Small molecules in feces of germ-free Swiss Webster mice (defined-community cohort controls)

Feces were collected from adult male germ-free Swiss Webster mice kept in sterile isolators on standard chow, as the uncolonized control for a defined-bacterial-community experiment. Extracts were run by hydrophilic interaction chromatography with positive-mode mass spectrometry and matched to a library of authentic standards. Without gut bacteria, these feces show what the host and diet contribute on their own.

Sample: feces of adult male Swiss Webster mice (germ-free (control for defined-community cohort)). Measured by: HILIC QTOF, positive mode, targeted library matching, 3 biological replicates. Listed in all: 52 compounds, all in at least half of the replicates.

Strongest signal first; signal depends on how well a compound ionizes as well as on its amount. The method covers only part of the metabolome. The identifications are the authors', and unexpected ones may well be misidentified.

* Choline
* Creatinine
* Arginine
* Glycerophosphocholine
* Corticosterone or Reichstein's substance S
* Creatine
* Leucine or Norleucine
* Phenylalanine
* Raffinose
* N6,N6,N6-Trimethyllysine
* Betaine
* Lysine
* Threonine
* Histidine
* Glutamine
* Carnitine
* Glutamic acid
* Methylnicotinic acid
* Aspartyl-phenylalanine
* Methionine
* Tryptophan
* Asparagine
* 1-Aminocyclopropane-1-carboxylic acid
* N-Acetyllysine
* Nicotinamide
* Acetylcarnitine
* Linolenic acid
* Phenylethanolamine
* Acetylcholine
* Cytosine
* Spermine
* Adipic acid
* Tyrosine
* 5-Methoxyindole-3-acetic acid
* Aspartic acid
* Glucosamine
* Cinnamic acid
* Deoxycytidine
* Tauroursodeoxycholic acid
* Ferulic acid
* 5-Methylcytosine
* Cortisone
* 5-Valerolactone
* Trigonelline
* Catechol
* 5,6-Dihydrothymine
* Biliverdin
* Taurine
* Heptanoic acid
* Lithocholic acid
* Carnosine
* 3,5-Dimethoxyphenol

Choline and creatinine lead the list, followed by free amino acids, glycerophosphocholine and creatine. Raffinose, a plant oligosaccharide probably from the chow, is also among the top ten. The entry for corticosterone or its isomer ranks fifth.